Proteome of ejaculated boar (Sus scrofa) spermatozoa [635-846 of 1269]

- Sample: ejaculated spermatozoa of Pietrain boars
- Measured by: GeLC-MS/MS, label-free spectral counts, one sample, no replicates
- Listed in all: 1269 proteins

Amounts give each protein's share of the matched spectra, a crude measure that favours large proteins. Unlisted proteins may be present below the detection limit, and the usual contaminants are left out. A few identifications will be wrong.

gene_or_accession	protein_id	protein_name	share (ppm)
A0A8D0RK06	A0A8D0RK06	Cilia and flagella associated protein 46	200
ZMYND12	A0A4X1W854	submitted name: Zinc finger MYND-type containing 12	200
RAB11B	A0A4X1VNZ3	Ras-related protein Rab-11B	200
SDR39U1	A0A287A9T9	submitted name: Short chain dehydrogenase/reductase family 39U member 1	200
A0A480PNA9	A0A480PNA9	ADP/ATP translocase	200
A0A4X1VSX8	A0A4X1VSX8	Guanylate kinase-like domain-containing protein	200
SLC25A35	A0A4X1V8Z8	Solute carrier family 25 member 35	200
CFAP91	A0A8D1P7J1	Cilia- and flagella-associated protein 91	200
A0A4X1VW71	A0A4X1VW71	Glycerol-3-phosphate phosphatase	200
MCU	F1SU78	Calcium uniporter protein	200
Q864B5	Q864B5	submitted name: PDJA1 chaperone	200
A0A8D0VB36	A0A8D0VB36	STI1 domain-containing protein	200
BAG6	A0A8D0XRN1	Large proline-rich protein BAG6	200
PDCD5	A0A8W4FFZ1	submitted name: Programmed cell death 5	200
A0A8D1SKZ9	A0A8D1SKZ9	GP-PDE domain-containing protein	190
A0A4X1U377	A0A4X1U377	ACB domain-containing protein	190
AGXT2	A0A8D0PY34	Alanine--glyoxylate aminotransferase 2, mitochondrial	190
REG4	A0A8D1F7Q1	submitted name: Regenerating family member 4	190
PXMP2	A0A8D0NY04	Serine/threonine-protein phosphatase PGAM5, mitochondrial	190
CD47	A0A5G2R5L9	Leukocyte surface antigen CD47	190
GSTK1	A0A8D1CPE2	DSBA-like thioredoxin domain-containing protein	190
UQCR10	Q2EN79	Complex III subunit 9	190
RALA	I3LAJ6	submitted name: RAS like proto-oncogene A	190
PRSS21	A0A287AEB6	submitted name: Serine protease 21	190
ND5	A0A160EDV0	NADH-ubiquinone oxidoreductase chain 5	190
CFAP70	F1SU68	submitted name: Cilia and flagella associated protein 70	190
A0A8D1US74	A0A8D1US74	methylmalonate-semialdehyde dehydrogenase (CoA acylating)	190
A0A8D0JS29	A0A8D0JS29	AAA+ ATPase domain-containing protein	190
CFAP206	A0A4X1VJS5	Cilia- and flagella-associated protein 206	190
USP5	A0A8D0P570	Ubiquitin carboxyl-terminal hydrolase	180
TEX51	A0A4X1SIJ9	Testis expressed 51	180
TRAPPC3	A0A4X1VYV4	Trafficking protein particle complex subunit	180
A0A8D1UHR6	A0A8D1UHR6	Protein FAM136A	180
DNAH17	A0A8W4FPI0	submitted name: Dynein axonemal heavy chain 17	180
CIMIP1	A0A4X1UPP4	Low in Lung Cancer 1	180
A0A8D0WTZ8	A0A8D0WTZ8	Inactive ribonuclease-like protein 10	180
PHPT1	P59083	14 kDa phosphohistidine phosphatase	180
A0A4X1TQ13	A0A4X1TQ13	Beta-defensin 109-like	180
DPP3	A0A5G2RLJ6	Dipeptidyl peptidase 3	180
A0A480EBI4	A0A480EBI4	acetyl-CoA carboxylase	180
HSPA8	A0A286ZWK2	submitted name: Heat shock protein family A (Hsp70) member 8	180
A0A8D0S062	A0A8D0S062	UPAR/Ly6 domain-containing protein	180
APRT	A0A4X1TEA2	Adenine phosphoribosyltransferase	180
FAHD1	A0A287BCW7	Acylpyruvase FAHD1, mitochondrial	180
TSSK6	A0A4X1TZ99	non-specific serine/threonine protein kinase	180
A0A8D0T3Y9	A0A8D0T3Y9	Calpain catalytic domain-containing protein	180
TIMM17B	A0A4X1VJI6	Mitochondrial import inner membrane translocase subunit TIM17	170
NDUFS5	F1SV23	NADH dehydrogenase [ubiquinone] iron-sulfur protein 5	170
C7H6orf12	B6ICU3	Uncharacterized protein C7H6orf12	170
A0A8D0X4U8	A0A8D0X4U8	Domain of unknown function with conserved HDNR motif domain-containing protein	170
MIF	P80928	Macrophage migration inhibitory factor	170
GPX4	A0A900QDM0	Phospholipid hydroperoxide glutathione peroxidase	170
NDUFA11	I3LGM4	NADH dehydrogenase [ubiquinone] 1 alpha subcomplex subunit 11	170
ECI1	A0A8D0QJI7	Enoyl-CoA delta isomerase 1, mitochondrial	170
ROPN1L	A0A8D1L321	Ropporin-1-like protein	170
RSPH14	F1RLS7	submitted name: Radial spoke head 14 homolog	170
CCT8L2	A0A4X1UM31	submitted name: Chaperonin containing TCP1 subunit 8 like 2	170
A0A8D1USN1	A0A8D1USN1	Alpha-centractin	170
NDUFS4	A0A8D0M4W7	NADH dehydrogenase [ubiquinone] iron-sulfur protein 4, mitochondrial	170
RAB8A	F2Z5I8	submitted name: RAB8A, member RAS onco family	170
SERHL2	A0A4X1W3U6	submitted name: Serine hydrolase like 2	170
PBLD	A0A287BLD5	submitted name: Phenazine biosynthesis like protein domain containing	170
TSNAXIP1	A0A4X1UGB3	submitted name: Translin associated factor X interacting protein 1	170
A0A8D0I7V0	A0A8D0I7V0	DUF4200 domain-containing protein	160
CRYZ	A0A8D0WV45	submitted name: Quinone oxidoreductase	160
A0A480VWY5	A0A480VWY5	enoyl-CoA hydratase	160
ZG16B	A0A286ZQK6	Jacalin-type lectin domain-containing protein	160
CST3	A0A8D1FEU4	submitted name: Cystatin C	160
CD9	A0A8D1I180	submitted name: CD9 antigen	160
NSFL1C	A0A4X1SK81	NSFL1 cofactor p47	160
GPX5	O18994	Epididymal secretory glutathione peroxidase	160
A0A4X1SK82	A0A4X1SK82	DUF4200 domain-containing protein	160
C3	A0A8D1HCR9	Complement C3	160
PPM1A	F1SSI1	Protein phosphatase 1A	160
ACP1	A0A8D1TEC2	Low molecular weight phosphotyrosine protein phosphatase	160
HYI	A0A4X1W7Z9	Putative hydroxypyruvate isomerase	160
UGP2	A0A4X1WAZ4	UTP--glucose-1-phosphate uridylyltransferase	160
A0A8D0NUS5	A0A8D0NUS5	Cilia and flagella associated protein 74	160
A0A8D1KZK8	A0A8D1KZK8	Radial spoke head 3	160
PHOSPHO1	A0A5G2QBD6	Phosphoethanolamine/phosphocholine phosphatase	160
NDUFB11	A0A5G2R381	NADH dehydrogenase [ubiquinone] 1 beta subcomplex subunit 11, mitochondrial	160
A0A8D1HK66	A0A8D1HK66	submitted name: Uncharacterized protein	160
LOC100516119	A0A5G2QWS2	Cystatin domain-containing protein	160
A0A481DL46	A0A481DL46	Protein arginine methyltransferase NDUFAF7	160
A0A4X1UAR6	A0A4X1UAR6	Cilia- and flagella-associated protein 251	160
A0A4X1UXT4	A0A4X1UXT4	Cytochrome c oxidase subunit 7A2, mitochondrial	160
A0A480X5G4	A0A480X5G4	6-phosphogluconate dehydrogenase, decarboxylating	160
PPP1R16A	A0A287BMB4	alanine transaminase	160
S5R9W4	S5R9W4	Beta-defensin 1	160
A0A8D1JGR9	A0A8D1JGR9	MARVEL domain-containing protein	160
A0A481BM67	A0A481BM67	Bleomycin hydrolase	160
DYNLT1	A0A8D2BXY5	Dynein light chain Tctex-type 1	160
NDUFS8	A0A286ZUN9	NADH dehydrogenase [ubiquinone] iron-sulfur protein 8, mitochondrial	160
TMEM89	A0A4X1T1K7	submitted name: Transmembrane protein 89	160
MEIOB	A0A4X1VXT5	Hydroxyacylglutathione hydrolase, mitochondrial	160
MCCC2	A0A4X1UH87	methylcrotonoyl-CoA carboxylase	160
A0A8D1C673	A0A8D1C673	Peptidyl-prolyl cis-trans isomerase	160
A0A8D0PDH6	A0A8D0PDH6	Secretory carrier-associated membrane protein	160
A0A480TFA5	A0A480TFA5	NADH dehydrogenase [ubiquinone] flavoprotein 3, mitochondrial	160
CFAP263	A0A8D0XT35	submitted name: Coiled-coil domain containing 113	160
PGRMC2	A0A4X1VFE0	submitted name: Progesterone receptor membrane component 2	160
MACROD1	A0A8D0V2G2	Macro domain-containing protein	160
A0A4X1VB77	A0A4X1VB77	Coiled-coil domain containing 146	160
GAPDH	A0A8D0RYB1	Glyceraldehyde-3-phosphate dehydrogenase	160
A0A8D0XG72	A0A8D0XG72	Dynein regulatory complex subunit 2	160
A0A481CEX7	A0A481CEX7	Monocarboxylate transporter 1	160
A0A8D1VIK5	A0A8D1VIK5	Dynein light chain	150
ARF6	B9V4F1	ADP-ribosylation factor 6	150
A0A8D1WI34	A0A8D1WI34	Glutamine rich 2	150
STUB1	A0A287BGG6	submitted name: STIP1 homology and U-box containing protein 1	150
A0A4X1VDJ3	A0A4X1VDJ3	Leucine rich repeat containing 34	150
A0A8D0QG03	A0A8D0QG03	Protein ATP6V1FNB	150
A0A8D1E4C4	A0A8D1E4C4	maleylacetoacetate isomerase	150
A0A8D1ZB93	A0A8D1ZB93	Metaxin-1	150
A0A8W4FFK4	A0A8W4FFK4	Fibronectin type-II domain-containing protein	150
A0A8D1HI79	A0A8D1HI79	Saccharopine dehydrogenase-like oxidoreductase	150
A0A480IB61	A0A480IB61	submitted name: AP-1 complex subunit beta-1 isoform X1	150
A0A8D0R8C3	A0A8D0R8C3	N-acetylgalactosamine-6-sulfatase	150
A0A8D1VJ22	A0A8D1VJ22	SEP domain-containing protein	150
A0A8D0IKU7	A0A8D0IKU7	peptidylprolyl isomerase	150
A0A480SCL9	A0A480SCL9	Propionyl-CoA carboxylase alpha chain, mitochondrial	150
A0A8D0PFI1	A0A8D0PFI1	Adenylate kinase 2, mitochondrial	150
A0A480U068	A0A480U068	submitted name: Glyoxalase domain-containing protein 4	150
A0A4X1T9T8	A0A4X1T9T8	submitted name: Uncharacterized protein	150
FAM162A	A0A8D1MEG5	Protein FAM162A	150
A0A8D0T1G1	A0A8D0T1G1	5'-deoxynucleotidase HDDC2	150
PTGR2	A0A4X1TM83	Prostaglandin reductase 2	140
A0A4X1SJ96	A0A4X1SJ96	Histone H3.2	140
A0A4X1UIL6	A0A4X1UIL6	Ciliogenesis-associated TTC17-interacting protein	140
DNAI7	A0A287AIX2	Dynein axonemal intermediate chain 7	140
A0A8D1TS25	A0A8D1TS25	Regulator of microtubule dynamics protein 2	140
TMEM209	A0A4X1VZF7	Transmembrane protein 209	140
A0A4X1V246	A0A4X1V246	Cilia- and flagella-associated protein 61 N-terminal domain-containing protein	140
A0A8D0WR30	A0A8D0WR30	Coiled-coil domain containing 180	140
A0A8D0LMD7	A0A8D0LMD7	L-2-hydroxyglutarate dehydrogenase, mitochondrial	140
A0A4X1UP92	A0A4X1UP92	t-SNARE coiled-coil homology domain-containing protein	140
HSPA4	A0A8D1Y8A4	Heat shock 70 kDa protein 4	140
A0A480R4R3	A0A480R4R3	submitted name: Mediator of DNA damage checkpoint protein 1-like isoform X1	140
SERPINB6	A0A286ZRF3	Serpin B6	140
A0A8D1DR76	A0A8D1DR76	Ras-related protein Rab-5C	140
TIMP2	A0A8D0VE17	Metalloproteinase inhibitor 2	140
GLB1L3	A0A5G2R907	Beta-galactosidase	140
A0A8D1QBY5	A0A8D1QBY5	glycerol kinase	130
NAPA	A0A5G2QNT7	submitted name: NSF attachment protein alpha	130
A0A8D0UNJ0	A0A8D0UNJ0	Peptidase S1 domain-containing protein	130
NIPSNAP1	A0A4X1VCJ1	submitted name: Nipsnap homolog 1	130
PRSS55	A0A4X1V8P5	submitted name: Serine protease 55	130
LETM2	A0A4X1VVD3	submitted name: Leucine zipper and EF-hand containing transmembrane protein 2	130
RAE1	A0A8D1HPR7	Rae1 protein homolog	130
BCS1L	A0A4X1UJB3	Mitochondrial chaperone BCS1	130
PSMB2	A0A8D1MNS8	Proteasome subunit beta	130
CAPG	A0A8D1VIE7	Gelsolin-like domain-containing protein	130
GSK3B	A0A8D1NTF2	Glycogen synthase kinase-3 beta	130
ACOT9	A0A8D1HQE2	submitted name: Acyl-CoA thioesterase 9	130
A0A8D1MBL5	A0A8D1MBL5	Protein kinase domain-containing protein	130
A0A8D0X6E8	A0A8D0X6E8	ATP synthase F1 subunit epsilon	130
A0A8D1YUY5	A0A8D1YUY5	Uncharacterized protein	130
A0A4X1SZZ1	A0A4X1SZZ1	Protein kinase domain-containing protein	130
A0A8D1YL70	A0A8D1YL70	Serine/threonine-protein phosphatase 2A 56 kDa regulatory subunit	130
NUDT5	A0A8D0Q0V6	submitted name: Nudix hydrolase 5	130
A0A4X1W4A1	A0A4X1W4A1	Uroporphyrinogen decarboxylase	130
GHITM	F1SEQ3	submitted name: Growth hormone-inducible transmembrane protein	130
A0A4X1T7I3	A0A4X1T7I3	Leucine rich repeat containing 74A	130
COX7A2L	A0A8D1LT61	submitted name: Cytochrome c oxidase subunit 7A-related protein, mitochondrial	130
A0A4X1V2T4	A0A4X1V2T4	Peptidase S1 domain-containing protein	130
NDUFB3	A0A4X1VBN1	NADH dehydrogenase [ubiquinone] 1 beta subcomplex subunit 3	130
CRP	A0A5G2QPP1	C-reactive protein	130
A0A4X1W0G3	A0A4X1W0G3	submitted name: Uncharacterized protein	130
PDK1	A0A8D1EH84	Protein-serine/threonine kinase	130
A0A8D1APW2	A0A8D1APW2	Pyridoxal dependent decarboxylase domain containing 1	130
A0A8D1LI47	A0A8D1LI47	Elongation factor 1-gamma	130
PDCD6IP	A0A8D0Q6F4	BRO1 domain-containing protein	130
TAMM41	A0A4X1UIR3	Phosphatidate cytidylyltransferase, mitochondrial	130
CLXN	A0A4X1U4E1	submitted name: EF-hand calcium binding domain 1	130
A0A480SN35	A0A480SN35	submitted name: Titin isoform X6	130
ACAT2	A0A0B8RZS7	submitted name: Sterol O-acyltransferase 2	130
AKR7A2	A0A4X1W617	NADP-dependent oxidoreductase domain-containing protein	130
E3	Q8MI70	submitted name: Epididymal secretory protein E3	130
A0A8D0IH88	A0A8D0IH88	Lamin	130
A0A4X1U7Y8	A0A4X1U7Y8	Cilia- and flagella-associated protein 157	130
A0A480JZJ6	A0A480JZJ6	submitted name: Protein SCO2 homolog, mitochondrial	130
A0A4X1VXR8	A0A4X1VXR8	Alpha-L-fucosidase	130
TSPAN8	A0A4X1W173	Tetraspanin	130
NUTF2	A0A8D0IEK3	Nuclear transport factor 2	130
A0A8D1J6F0	A0A8D1J6F0	NADH dehydrogenase [ubiquinone] 1 beta subcomplex subunit 1	130
INPP1	F1SN51	submitted name: Inositol polyphosphate 1-phosphatase isoform X1	130
A0A8D0LDJ5	A0A8D0LDJ5	Thioredoxin domain-containing protein	130
A0A8D1KJ68	A0A8D1KJ68	Cytochrome c oxidase subunit 7C, mitochondrial	130
SPACA5	A0A8D0XHR4	Sperm acrosome-associated protein 5	130
HSD17B8	A5D9P1	submitted name: Estradiol 17-beta-dehydrogenase 8	130
CFAP90	A0A8D1RMV4	submitted name: Chromosome 16 C5orf49 homolog	130
A0A8D1LK55	A0A8D1LK55	peptidylprolyl isomerase	130
A0A8D1BWT0	A0A8D1BWT0	Pitrilysin metalloproteinase 1	120
GNPDA1	A0A287AHC2	Glucosamine-6-phosphate isomerase	120
A0A8D1IJX0	A0A8D1IJX0	Armadillo like helical domain containing 1	120
TMEM70	A0A4X1UKB8	submitted name: Transmembrane protein 70	120
A0A480NR20	A0A480NR20	Ubiquitin carboxyl-terminal hydrolase	120
MMAB	A0A8D1BL99	Cobalamin adenosyltransferase-like domain-containing protein	120
PSMC5	A0A8D1L3A4	26S proteasome regulatory subunit 8	120
GNS	A0A4X1W5C7	N-acetylglucosamine-6-sulfatase	120
A0A8D0K5E2	A0A8D0K5E2	T-complex-associated-testis-expressed 1	120
A0A8D0WXW7	A0A8D0WXW7	Phospholipid-transporting ATPase	120
PPP4C	A0A8D1AJB9	Serine/threonine-protein phosphatase	120
EDEM1	A0A8D1E1H9	alpha-1,2-Mannosidase	120
A0A8D1IIQ9	A0A8D1IIQ9	Leucine rich repeats and IQ motif containing 4	120
CISD3	A0A4X1UIQ5	submitted name: CDGSH iron sulfur domain 3	120
A0A4X1TMX7	A0A4X1TMX7	F-box domain-containing protein	120
A0A8D0I1N9	A0A8D0I1N9	IF rod domain-containing protein	120
A0A480QLZ8	A0A480QLZ8	Sugar phosphate phosphatase	120
A0A4X1U602	A0A4X1U602	Fructose-bisphosphate aldolase	110
TSTD1	A0A8D1B151	submitted name: Thiosulfate sulfurtransferase like domain containing 1	110
PSMA2	A0A8D0RKI8	Proteasome subunit alpha type	110